== dicer1 (Endoribonuclease Dicer), Danio rerio ==

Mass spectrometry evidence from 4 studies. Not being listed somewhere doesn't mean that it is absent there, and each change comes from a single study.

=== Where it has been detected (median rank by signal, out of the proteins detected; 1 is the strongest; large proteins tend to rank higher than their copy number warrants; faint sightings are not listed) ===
- retina  rank 800 of 1300 (1 study)
- embryo  rank 2200 of 5700 (2 studies, 1000 to 3400)
- larval trunk  rank 3300 of 6800 (1 study)